# TNR Tenascin-R in Macaca mulatta [F6QQZ0]

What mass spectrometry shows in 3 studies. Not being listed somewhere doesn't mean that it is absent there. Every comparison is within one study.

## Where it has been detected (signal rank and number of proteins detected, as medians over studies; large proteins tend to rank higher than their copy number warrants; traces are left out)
* frontal pole | #140 of 6000 (1 study)
* superior temporal gyrus | #180 of 6000 (1 study)
* hypothalamus | #180 of 6100 (1 study)
* supramarginal gyrus | #180 of 6200 (1 study)
* hippocampus | #200 of 5800 (1 study)
* dorsolateral prefrontal cortex | #220 of 1100 (1 study)
* entorhinal cortex | #280 of 1300 (1 study)
* primary visual cortex | #360 of 1200 (1 study)
* cerebrospinal fluid | #470 of 750 (1 study)
* pituitary gland | #2600 of 7200 (1 study)